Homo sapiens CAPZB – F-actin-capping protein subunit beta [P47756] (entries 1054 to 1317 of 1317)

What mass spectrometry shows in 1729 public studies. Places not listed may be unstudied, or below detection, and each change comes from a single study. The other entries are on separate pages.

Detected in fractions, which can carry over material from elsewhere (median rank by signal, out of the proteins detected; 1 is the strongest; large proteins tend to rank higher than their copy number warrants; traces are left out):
  A431 cells, culture medium | #230 of 1100 (1 study)
  vascular smooth muscle cells, extracellular vesicles | #420 of 3900 (1 study)
  aorta, heparin cation exchange peak | #300 of 1900 (1 study)
  spinal microtissues, culture medium | #200 of 830 (1 study)
  cerebral cortex, synaptoneurosomes | #510 of 5400 (1 study)
  HL-60 cells, nucleus | #300 of 1900 (1 study)
  HCC4018 cells, culture medium | #270 of 1500 (1 study)
  CD8+ T cells, extracellular vesicles | #170 of 580 (1 study)
  16HBE14o- cells, microvesicles (Homo sapiens with Mycobacteroides abscessus) | #480 of 4500 (1 study)
  fibroblasts, culture medium | #290 of 1700 (1 study)
  SUIT-2 cells, culture medium | #310 of 1900 (1 study)
  H522 cells, culture medium | #250 of 1300 (1 study)
  colorectal cancer organoids, culture medium | #430 of 3700 (1 study)
  hippocampus, lysis buffer extract | #470 of 4300 (1 study)
  lung cancer cell lines, culture medium | #470 of 4100 (1 study)
  H1703 cells, culture medium | #240 of 1100 (1 study)
  WI-26 fibroblasts, culture medium | #320 of 2000 (1 study)
  placenta, extracellular matrix | #240 of 1100 (1 study)
  lung, insoluble fraction | #270 of 1400 (1 study)
  red blood cells, membranes | #240 of 1100 (1 study)
  HEK293 cells, culture medium | #320 of 1900 (2 studies, 280 to 370)
  C-33 A cells, cytoplasm | #360 of 2300 (1 study)
  leukocyte- and platelet-rich fibrin, culture medium | #220 of 900 (1 study)
  dermis, salt-extractable matrix | #190 of 640 (1 study)
  MCF7 cells, membrane and organelle fraction | #320 of 1800 (1 study)
  HS-5 cells, culture medium | #330 of 1900 (1 study)
  aorta, anion exchange late peak | #260 of 1200 (1 study)
  MDA-MB-231 cells, extracellular vesicles | #340 of 2100 (2 studies, 270 to 410)
  T-47D cells, extracellular vesicles | #200 of 690 (1 study)
  786-O cells, extracellular vesicles | #200 of 690 (1 study)
  gastric mucus, mucus | #240 of 970 (1 study)
  NBL-S cells, plasma membrane | #540 of 4800 (1 study)
  angular gyrus, Sarkosyl-soluble fraction | #500 of 4000 (1 study)
  AsPC-1 cells, culture medium | #290 of 1300 (1 study)
  cancer-associated fibroblasts, culture medium | #500 of 4100 (1 study)
  iPSC-derived cardiomyocytes, culture medium | #310 of 1500 (1 study)
  HCT116 cells, cytoplasm | #430 of 3000 (2 studies, 320 to 540)
  ARPE-19 cells, extracellular vesicles | #330 of 1700 (1 study)
  induced pluripotent stem cells, culture medium | #320 of 1600 (1 study)
  HEK293F cells, microsomes | #480 of 3500 (1 study)
  skeletal muscle, mitochondria-enriched fraction | #270 of 1100 (1 study)
  IMR-90 cells, insoluble fraction | #700 of 7300 (1 study)
  MHCC97L cells, culture medium | #270 of 1100 (1 study)
  iPSC-derived cortical neurons, insoluble fraction | #470 of 3200 (1 study)
  dental pulp stem cells, culture medium | #400 of 2300 (1 study)
  Expi293F cells, extracellular vesicles | #440 of 2900 (1 study)
  SK-N-BE(2)-C cells, plasma membrane | #580 of 4900 (1 study)
  C91/PL cells, virions (Homo sapiens with Human T-lymphotropic virus 1) | #380 of 2100 (1 study)
  HBEC34-KT cells, culture medium | #310 of 1400 (1 study)
  ARPE-19 cells, early endosomes | #420 of 2600 (1 study)
  Caco-2 cells, culture medium | #390 of 2100 (2 studies, 360 to 420)
  U2OS cells, chromatin | #520 of 3600 (2 studies, 450 to 580)
  urine, extracellular vesicles | #360 of 1700 (4 studies, 180 to 500)
  iPSC-derived motor neurons, synaptosomes | #500 of 3300 (1 study)
  amniotic fluid, extracellular vesicles | #500 of 3400 (3 studies, 440 to 550)
  aorta, anion exchange early peak | #300 of 1200 (1 study)
  ascites, extracellular vesicles | #430 of 2400 (2 studies, 380 to 480)
  pancreatic cancer cell lines, culture medium | #480 of 2900 (2 studies, 470 to 490)
  aorta, whole extract | #310 of 1200 (1 study)
  primary NK cells, extracellular vesicles | #380 of 1700 (1 study)
  cardiac progenitor cells, extracellular vesicles | #300 of 1100 (1 study)
  16HBE14o- cells, extracellular vesicles | #310 of 1200 (1 study)
  bone marrow, extracellular vesicles | #280 of 950 (1 study)
  HEK293T cells, lysosomes | #490 of 2700 (1 study)
  angular gyrus, sarkosyl-insoluble fraction | #810 of 7500 (1 study)
  mesenchymal stromal cells, extracellular vesicles | #440 of 2200 (1 study)
  umbilical vein endothelial cells, mitochondria | #510 of 2900 (1 study)
  HaCaT cells, culture medium | #320 of 1100 (1 study)
  pancreatic cancer cell lines, cell surface | #580 of 3600 (1 study)
  colorectal cancer cell lines, culture medium | #630 of 4100 (1 study)
  NLF cells, plasma membrane | #660 of 4300 (1 study)
  HEK293 cells, exported nanoparticle-condensate complexes | #510 of 2500 (1 study)
  REH cells, nucleus | #380 of 1400 (1 study)
  JEG-3 cells, extracellular vesicles (Homo sapiens with Zika virus) | #410 of 1600 (1 study)
  MOLM-13 cells, mitochondria | #470 of 2100 (1 study)
  frontal cortex, aggregate-depleted supernatant | #400 of 1500 (1 study)
  naive pluripotent stem cells, chromatin | #770 of 5600 (1 study)
  LAPC-4 cells, extracellular vesicles | #770 of 5600 (1 study)
  Jurkat cells, SMA-resistant membranes | #400 of 1500 (1 study)
  PANC-1 cells, extracellular vesicles | #520 of 2500 (1 study)
  brain, sarkosyl-insoluble fraction | #520 of 2500 (1 study)
  neuroblastoma tumoroids, culture medium | #360 of 1200 (1 study)
  liver, RIPA-insoluble fraction | #410 of 1600 (1 study)
  virions (Zaire ebolavirus with Homo sapiens) | #600 of 3300 (1 study)
  glomerulus, cellular fraction | #500 of 2300 (1 study)
  SK-N-AS cells, plasma membrane | #700 of 4400 (1 study)
  MHCC97L cells, extracellular vesicles | #410 of 1500 (1 study)
  retina, lysis buffer extract | #710 of 4400 (1 study)
  HEK293F cells, sucrose cushion pellet | #480 of 2000 (1 study)
  H2228 cells, culture medium | #400 of 1300 (1 study)
  IMR-5 cells, plasma membrane | #730 of 4500 (1 study)
  PC-3 cells, extracellular vesicles | #650 of 3600 (1 study)
  neuroblastoma xenograft, plasma membrane | #710 of 4300 (1 study)
  HEK293 cells, mitochondria | #790 of 5200 (4 studies, 740 to 900)
  fibroblasts, mitochondria | #540 of 2300 (1 study)
  U2OS cells, nucleus | #450 of 1600 (1 study)
  DOK cells, migrasomes | #540 of 2300 (1 study)
  LNCaP cells, extracellular vesicles | #720 of 3800 (1 study)
  SU-DHL-5 cells, chromatin | #680 of 3400 (1 study)
  retina, RIPA buffer extract | #810 of 4600 (1 study)
  MDA-MB-231 cells, sheddome supernatant | #550 of 2100 (1 study)
  HD-MB03 cells, nucleus | #560 of 2200 (1 study)
  HCT116 cells, nucleus | #730 of 3500 (3 studies, 630 to 980)
  fibroblasts, organelles (Homo sapiens with Murine respirovirus) | #1000 of 6700 (1 study)
  metastatic melanoma tissue, extracellular vesicles | #970 of 6000 (1 study)
  stem cells from human exfoliated deciduous teeth, culture medium | #580 of 2100 (1 study)
  HEK293 cells, nucleoplasm | #770 of 3700 (2 studies, 730 to 810)
  spinal cord, synaptoneurosomes | #950 of 5500 (1 study)
  HEK293 cells, chromatin | #860 of 4500 (1 study)
  fibroblasts, organelles | #1100 of 6700 (1 study)
  pancreatic cancer cell lines, nucleus | #700 of 2800 (1 study)
  fibroblasts, mitochondria-enriched membranes | #730 of 3100 (1 study)
  liver, low-speed pellet | #790 of 3600 (1 study)
  NCCIT cells, membranes | #780 of 3400 (1 study)
  L363 cells, cell surface | #730 of 3000 (1 study)
  HAP1 cells, nucleus | #660 of 2400 (1 study)
  Man-13 embryonic stem cells, culture medium | #650 of 2300 (1 study)
  MDA-MB-231 cells, membranes | #900 of 4300 (1 study)
  fetal cortex cerebroids, soluble ECM fraction | #760 of 2800 (1 study)
  hippocampus, RIPA buffer extract | #930 of 4200 (1 study)
  U2OS cells, mitochondrial membranes | #900 of 3600 (1 study)
  NGP cells, plasma membrane | #1100 of 5500 (1 study)
  retinal pigment epithelium, mitochondria-enriched fraction | #1000 of 4100 (1 study)
  SH-SY5Y cells, plasma membrane | #1100 of 4600 (1 study)
  fibroblasts, nucleus | #1500 of 6600 (1 study)
  fibroblasts, nucleus (Homo sapiens with Murine respirovirus) | #1600 of 6600 (1 study)

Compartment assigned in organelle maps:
  cytosol | U2OS cells, NCI-H2009 cells, HFFF2 cells, THP-1 cells, HaCaT cells, iPSC-CMs
  actin cytoskeleton | U2OS cells, HEK293 cells
  cytoplasm | MRC-5 cells, fibroblasts

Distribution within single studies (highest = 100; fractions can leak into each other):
  foreskin fibroblasts 100, embryoid bodies 55, induced pluripotent stem cells 54
  epidermis 100, stratum corneum 64, dermis 46, subcutis 29
  MM1 cells 100, HEL92.1.7 cells 100, THP-1 cells 93, PL-21 cells 93, down to ML-2 cells 41
  TALL-104 cells 100, NALL-1 cells 62, COG-LL-356h cells 61, CCRF-HSB-2 cells 61, down to 697 cells 37
  COG-LL-402h cells 100, REH cells 68, Kasumi-2 cells 50, COG-LL-319h cells 37, down to KARPAS-45 cells 12
  SU.86.86 cells 100, TT cells 73, KYSE-270 cells 59, COR-L24 cells 34
  fractions of trophectoderm stem cells: extracellular vesicles 100, whole 62, nanovesicles 6
  SK-N-AS cells 100, Jurkat cells 99, CAL-33 cells 92, HEK293T cells 44
  SNU-387 cells 100, PLC/PRF/5 cells 62, HLF cells 60, HLE cells 59, down to HuH-1 cells 30
  SNU-387 cells 100, PLC/PRF/5 cells 63, HLF cells 60, HLE cells 60, down to HuH-1 cells 31
  KURAMOCHI cells 100, OVSAHO cells 55, SK-OV-3 cells 53, CaOV3 cells 53, down to NIH:OVCAR-3 cells 34
  red blood cells 100, reticulocytes 71, bone marrow reticulocytes 21
  fractions of HEK293T cells: microsomes 100, whole 59, REEP5-positive ER membrane vesicles 34
  fractions of HEK293T cells: microsomes 100, whole 63, SEC61b-positive ER membrane vesicles 41
  fractions of MDA-MB-231 cells: motile vesicles 100, large extracellular vesicles 97, blebbisomes 90, small extracellular vesicles 39

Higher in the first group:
  PeS-9 (4 µM, 48 h) vs DMSO vehicle — human 22Rv1 prostate cancer cells — 1.8-fold (n=3)
  term vs second trimester gestation — extracellular vesicles isolated from human amniotic fluid — 2.2-fold (n=6)
  24 h after induction vs uninduced, both DMSO vehicle — chromatin fraction of human BLaER1 cells — 1.6-fold (n=3)
  activated platelet-rich plasma vs platelet-poor plasma — blood plasma fractions of elderly patients after depletion of abundant proteins — 14-fold (n=32)
  hESC-macrophage engraftment vs no macrophages, day 3 — engineered cardiac microtissues from human embryonic stem cell-derived cardiomyocytes and fibroblasts — 1.8-fold (n=7)
  TWS119 (7 µmol/L) vs DMSO — chronically stimulated human primary CD8+ T cells expanded in culture — 1.5-fold (n=3)
  day 43 vs day 0 of differentiation — human cerebral organoids derived from stem cells — 1.5-fold (n=4)
  day 70 vs day 0 of differentiation — human cerebral organoids derived from stem cells — 1.7-fold (n=4)
  day 120 vs day 0 of differentiation — human cerebral organoids derived from stem cells — 1.6-fold (n=4)
  subarachnoid hemorrhage vs control — cerebrospinal fluid from human patients — 1.7-fold (n=4)
  cortical organoids (IDMA medium) vs undifferentiated iPSCs — 10-week cortical organoids differentiated from human induced pluripotent stem cells vs human induced pluripotent stem cells (UCLiOO017-A-1 line) — 2.2-fold (n=3)
  ATRA (10 µM, 72 h) vs no ATRA, wild type — human HL-60 cells — 1.6-fold (n=2)
  day 7 vs day 0 of differentiation — human imBMEP-A immortalized bone marrow erythroid progenitor cells — 2.1-fold (n=8)
  day 6 vs day 0 of neuronal differentiation — H9 human embryonic stem cells differentiating into induced neurons by NGN2 induction — 1.4-fold (n=2)
  day 8 vs day 0 of neuronal differentiation — H9 human embryonic stem cells differentiating into induced neurons by NGN2 induction — 1.4-fold (n=2)
  day 10 vs day 0 of neuronal differentiation — H9 human embryonic stem cells differentiating into induced neurons by NGN2 induction — 1.7-fold (n=2)
  day 12 vs day 0 of neuronal differentiation — H9 human embryonic stem cells differentiating into induced neurons by NGN2 induction — 1.7-fold (n=2)
  9 days of differentiation vs undifferentiated iPSCs — human iPSC-derived NGN2-induced glial-free excitatory neurons (igNeurons) differentiated from iPSCs — 1.8-fold (n=3)
  day 40 neurons vs undifferentiated iPSCs — human iPSC-derived NGN2-induced glial-free excitatory neurons (igNeurons) differentiated from iPSCs — 1.7-fold (n=3)
  pro-fibrotic conditions (no bFGF, higher seeding density) vs control (bFGF) — decellularized extracellular matrix deposited by iPSC-derived cardiac fibroblasts — 2.5-fold (n=3)
  day 17 of differentiation vs day 0 — human induced pluripotent stem cells differentiated into keratinocytes in culture — 1.8-fold (n=5)
  day 7 of neuronal differentiation vs undifferentiated iPSCs — human KOLF2.1J iPSCs differentiated into neurons in culture — 1.7-fold (n=5)
  day 10 of neuronal differentiation vs undifferentiated iPSCs — human KOLF2.1J iPSCs differentiated into neurons in culture — 1.8-fold (n=5)
  day 14 of neuronal differentiation vs undifferentiated iPSCs — human KOLF2.1J iPSCs differentiated into neurons in culture — 1.8-fold (n=5)
  day 21 of neuronal differentiation vs undifferentiated iPSCs — human KOLF2.1J iPSCs differentiated into neurons in culture — 1.7-fold (n=5)
  day 28 of neuronal differentiation vs undifferentiated iPSCs — human KOLF2.1J iPSCs differentiated into neurons in culture — 1.7-fold (n=5)
  day 17 of differentiation vs day 0 iPSCs — human Ff-I01 iPSCs differentiated into hepatocyte-like cells in 2D culture — 1.3-fold (n=2)
  apical-out suspension culture vs Matrigel culture, both in differentiation medium for 6 days — human jejunal enteroids derived from adult stem cells — 1.6-fold (n=4)
  severe alcohol-related hepatitis vs healthy liver — RIPA-soluble protein fraction of human liver tissue — 1.5-fold (n=11)
  10 nM R1881 vs ethanol vehicle — human LNCaP cells grown in charcoal-stripped serum medium — 1.9-fold (n=3)
  day 15 of differentiation vs day 0, wild type — human LUHMES cells differentiated towards neurons in culture — 1.9-fold (n=3)
  TGF-β1 (10 days) vs untreated — human MCF10A cells — 1.3-fold (n=2)
  palbociclib (7 days) vs DMSO, in serum-containing medium — human MDA-MB-231 breast cancer cells — 1.4-fold (n=2)
  palbociclib (7 days) vs DMSO, serum-free medium for the last 24 h — human MDA-MB-231 breast cancer cells — 1.3-fold (n=3)
  palbociclib (7 days) vs DMSO — serum-free culture medium of human MDA-MB-231 breast cancer cells — 1.4-fold (n=3)
  radioresistant vs parental (radiosensitive) — human MDA-MB-231 triple-negative breast cancer cells — 1.7-fold (n=3)
  10 nM crenolanib plus 50 nM HPI-1 vs DMSO control — extracellular vesicles secreted by human MOLM-14 acute myeloid leukemia cells — 1.3-fold (n=3)
  LPS (100 ng/ml, 4 h) vs unstimulated — CD14+ monocytes purified from human peripheral blood and cultured 4 h in RPMI with 5% FCS — 2.1-fold (n=5)
  pancreatic ductal adenocarcinoma vs normal — formalin-fixed paraffin-embedded pancreas tissue from people — 1.8-fold (n=9)
  day 3 vs day 0 of neuronal induction, 2D culture — human ReNcell neural stem cells differentiated into neurons — 1.4-fold (n=2)
  day 8 vs day 0 of neuronal induction, 2D culture — human ReNcell neural stem cells differentiated into neurons — 1.6-fold (n=2)
  day 18 vs day 0 of neuronal induction, 2D culture — human ReNcell neural stem cells differentiated into neurons — 1.4-fold (n=2)
  retinoic acid (7 days) vs vehicle — human SH-SY5Y neuroblastoma cells — 1.6-fold (n=3)
  7 days after wounding vs 1 day after wounding — full-thickness skin biopsies from leg wounds of healthy older adults — 1.3-fold (n=14)
  Sertoli cell only syndrome vs obstructive azoospermia with normal spermatogenesis — formalin-fixed paraffin-embedded testis biopsies from men with azoospermia — 1.7-fold (n=9)
  PMA-differentiated M0 macrophages vs undifferentiated THP-1 monocytes — PMA-differentiated human THP-1 macrophages vs human THP-1 cells — 1.6-fold (n=3)
  H2O2 (20 min) vs untreated — chromatin fraction of human U2OS cells — 1.7-fold (n=4)
  H2O2 (60 min) vs untreated — chromatin fraction of human U2OS cells — 2-fold (n=4)
  reconditioning with whole blood vs decellularized — tissue-engineered human veins — 1.3-fold (n=15)

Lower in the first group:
  EBV infection (2 days) vs uninfected — primary B cells isolated from human peripheral blood and cultured — 1.5-fold (n=3)
  EBV infection (4 days) vs uninfected — primary B cells isolated from human peripheral blood and cultured — 1.9-fold (n=3)
  EBV infection (7 days) vs uninfected — primary B cells isolated from human peripheral blood and cultured — 1.8-fold (n=3)
  EBV infection (14 days) vs uninfected — primary B cells isolated from human peripheral blood and cultured — 1.7-fold (n=3)
  EBV infection (28 days) vs uninfected — primary B cells isolated from human peripheral blood and cultured — 1.8-fold (n=3)
  adipogenic differentiation (14 days) vs undifferentiated — human bone marrow-derived mesenchymal stromal cells expanded in culture — 1.7-fold (n=5)
  bone marrow (immature) reticulocytes vs circulating reticulocytes — human bone marrow reticulocytes vs human circulating reticulocytes isolated from peripheral blood — 3.5-fold (n=4)
  ERRα shRNA knockdown vs control shRNA — human Caki-1 clear cell renal carcinoma cells — 1.6-fold (n=3)
  neoplastic parenchyma vs histologically healthy acinar parenchyma — microdissected parenchymal regions of pancreas from pancreatic ductal adenocarcinoma patients — 1.7-fold (n=9)
  MERS-CoV infection (24 h) vs mock — human Huh7 hepatoma cells — 1.5-fold (n=3)
  iPSC 201B7 vs parental dermal fibroblasts — human induced pluripotent stem cells 201B7 vs human dermal fibroblasts HDF1388 in culture — 1.7-fold (n=3)
  ATP6V1E1 knockdown vs non-targeting control — lysosomes isolated by Lyso-IP from human K562 CRISPRi cells (total lysosomal extract) — 1.3-fold (n=3)
  imatinib-resistant ImR vs parental K562, both drug-free — human K562 chronic myeloid leukemia cells and their imatinib-resistant derivative ImR — 1.4-fold (n=4)
  differentiation day 3 (72 h) vs proliferating myoblasts (day -1) — immortalized human KM155C25 skeletal muscle satellite cells — 1.4-fold (n=3)
  differentiation day 4 (96 h) vs proliferating myoblasts (day -1) — immortalized human KM155C25 skeletal muscle satellite cells — 1.5-fold (n=3)
  LNCaP prostate cancer cells vs benign RWPE-1 cells, both in MEM — human LNCaP prostate cancer cells vs human RWPE-1 benign prostate epithelial cells — 1.9-fold (n=3)
  squamous cell carcinoma vs adenocarcinoma — early-stage non-small cell lung cancer tumours — 1.4-fold (n=32)
  leiomyosarcoma vs undifferentiated pleomorphic sarcoma — formalin-fixed paraffin-embedded soft tissue sarcoma tumours from patients — 1.7-fold (n=10)
  synovial sarcoma vs undifferentiated pleomorphic sarcoma — formalin-fixed paraffin-embedded soft tissue sarcoma tumours from patients — 1.7-fold (n=8)
  oxaliplatin vs untreated, both with scramble siRNA — human SW620 colorectal cancer cells — 2.6-fold (n=3)
  oxaliplatin vs untreated, both with OGT knockdown — human SW620 colorectal cancer cells — 2.2-fold (n=3)
  chronic vs acute stimulation at day 6 — in vitro stimulated primary human T cells — 1.7-fold (n=3)
  chronic vs acute stimulation at day 8 — in vitro stimulated primary human T cells — 1.6-fold (n=3)

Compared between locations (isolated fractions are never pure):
  embryonal carcinoma cells vs foreskin fibroblasts — Homo sapiens — 1.6-fold lower (n=3)
  adipocyte-fraction EVs vs stromal vascular fraction EVs — Homo sapiens extracellular vesicles — 1.6-fold lower (n=11)
  primary adipocytes vs stromal vascular fraction — Homo sapiens — 1.7-fold lower (n=7)
  EV-rich SEC fraction vs bulk protein SEC fraction — Homo sapiens ascites — 5.5-fold higher (n=12)
  cancer-associated fibroblasts vs cancer cell lines — Homo sapiens — 1.6-fold higher (n=3)
  P1 vs P2 subpopulation — small extracellular vesicles from human cardiac progenitor cell cultures, SEC-separated — 1.8-fold higher (n=4)
  nucleus vs cytosol, resting cells — Homo sapiens CD4+ T cells — 2.5-fold lower (n=3)
  membrane/organelle fraction vs cytosol, resting cells — Homo sapiens CD4+ T cells — 2.5-fold lower (n=3)
  isolated cerebral vessels vs bulk cortical tissue — cortical brain tissue of healthy adult humans — 2.5-fold lower (n=4)
  nucleus vs cytoplasm in mock-infected cells — Homo sapiens cultured cells — 1.7-fold lower (n=4)
  exomeres vs extracellular vesicle pellet, 2D culture — conditioned medium of human DiFi colorectal cancer cells — 2.6-fold higher (n=3)
  supermeres vs extracellular vesicle pellet, 2D culture — conditioned medium of human DiFi colorectal cancer cells — 3.8-fold higher (n=3)
  embryonic stem cells vs foreskin fibroblasts — Homo sapiens — 1.6-fold lower (n=3)
  fibroblasts vs embryonic stem cells — Homo sapiens — 1.5-fold higher (n=3)
  fibroblasts vs iPSCs — Homo sapiens — 1.9-fold higher (n=3)
  foreskin fibroblasts vs H9 embryonic stem cells — Homo sapiens — 1.5-fold higher (n=3)
  foreskin fibroblasts vs HS980 embryonic stem cells — Homo sapiens — 1.6-fold higher (n=3)
  nuclear vs cytoplasmic fraction, mock-infected — Homo sapiens foreskin fibroblasts — 2.8-fold higher (n=3)
  nuclear fraction vs cytoplasmic fraction — Homo sapiens HEK293F cells — 1.8-fold higher (n=4)
  microsomes vs cell lysate — human HEK293T cells expressing cleavable epitope-tagged SEC61b — 1.4-fold higher (n=3)
  hepatic stellate cells vs hepatocytes — Homo sapiens — 1.7-fold higher (n=3)
  HT-29 cells vs iPSCs — Homo sapiens — 1.4-fold higher (n=3)
  Huh-7 Lunet hepatoma cells vs HEK293 cells — Homo sapiens — 1.9-fold higher (n=4)
  neurites vs somata, wild-type ZNF804A — Homo sapiens iPSC-derived cortical neurons — 2.1-fold higher (n=5)
  100,000 g pellet vs 10,000 g pellet — extracellular vesicles from conditioned medium of human Jurkat cells — 1.7-fold higher (n=3)
  KURAMOCHI vs OVSAHO cells — Homo sapiens — 1.7-fold higher (n=6)
  KURAMOCHI vs NIHOVCAR3 cells — Homo sapiens — 2.8-fold higher (n=6)
  KURAMOCHI vs CAOV3 cells — Homo sapiens — 1.8-fold higher (n=6)
  low-density vs normal-density neutrophils, both from G-CSF-treated donors — Homo sapiens — 2.2-fold lower (n=6)
  MoVes vs small EVs — extracellular vesicles from human MDA-MB-231 breast cancer cells — 2.6-fold higher (n=3)
  MDA-MB-453 exosomes vs MCF7 exosomes — Homo sapiens extracellular vesicles — 3.5-fold higher (n=4)
  extracellular vesicle fraction vs soluble factor fraction — serum-free conditioned medium of human MRC5 lung fibroblasts — 2.5-fold lower (n=5)
  large EVs vs small EVs, both from non-demented controls — Homo sapiens prefrontal cortex — 2.5-fold higher (n=3, technical repeats)
  small extracellular vesicles vs cell lysate — human SW480 colorectal cancer cells — 2.9-fold higher (n=3)
  large extracellular vesicles vs cell lysate — human SW480 colorectal cancer cells — 3.7-fold higher (n=3)
  small membrane-bound remnants vs cell lysate — human SW480 colorectal cancer cells — 1.9-fold higher (n=3)
  small extracellular vesicles vs cell lysate — human SW620 colorectal cancer cells — 4-fold higher (n=3)
  large extracellular vesicles vs cell lysate — human SW620 colorectal cancer cells — 4.8-fold higher (n=3)
  small membrane-bound remnants vs cell lysate — human SW620 colorectal cancer cells — 2.2-fold higher (n=3)
  extruded nanovesicles vs whole cell lysate — Homo sapiens trophectoderm stem cells — 12-fold lower (n=5)
  extracellular vesicles vs whole cell lysate — Homo sapiens trophectoderm stem cells — 1.7-fold higher (n=6)
  purified myelin vs white matter homogenate — Homo sapiens white matter — 3.3-fold lower (n=2)

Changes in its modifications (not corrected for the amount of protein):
  K235 GlyGly(K) remnant of ubiquitin and ISG15 conjugation (P47756): ISG15 knockdown vs control — lipid droplets isolated from oleic acid-treated, Mycobacterium tuberculosis-infected human THP-1 macrophages — 1.7-fold higher (n=3)
  S2 phosphorylation (P47756): 10% serum (10 min) vs untreated — human DLD-1 cells — 1.5-fold lower (n=4)
  S2 phosphorylation (P47756): 10% serum (10 min) vs untreated — human ML-1 cells — 1.9-fold lower (n=4)
  S2 phosphorylation (P47756): SCF (30 min) vs untreated — human skin-derived mast cells cultured from skin — 1.9-fold higher (n=3)
  S2 phosphorylation (P47756): SCF (30 min) vs untreated — human skin-derived mast cells cultured from foreskin tissue — 1.9-fold higher (n=3)
  T202 phosphorylation (P47756): 10% serum (10 min) vs untreated — human cardiac myocytes (HCM) in culture — 9.8-fold lower (n=4)